# Equus caballus Collagen type IV alpha 1 chain (COL4A1) [A0A5F5PXE2]

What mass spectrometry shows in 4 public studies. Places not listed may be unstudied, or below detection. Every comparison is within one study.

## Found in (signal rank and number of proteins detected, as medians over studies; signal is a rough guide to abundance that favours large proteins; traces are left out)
  deep digital flexor tendon — #310 of 3900 (1 study)
  superficial digital flexor tendon — #420 of 4600 (1 study)
  common digital extensor tendon — #480 of 3800 (1 study)
  left ventricle — #810 of 2700 (1 study)
  left atrium — #960 of 3100 (1 study)
  right atrium — #1000 of 3000 (1 study)
  articular cartilage — #1900 of 3000 (1 study)

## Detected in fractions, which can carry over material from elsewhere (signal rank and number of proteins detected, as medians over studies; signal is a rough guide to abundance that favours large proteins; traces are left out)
  myofibroblasts, culture medium — #74 of 610 (1 study)
  co-culture, culture medium — #120 of 600 (1 study)

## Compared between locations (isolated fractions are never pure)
  Equus caballus | deep digital flexor tendon vs common digital extensor tendon | 1.6-fold higher (n=19)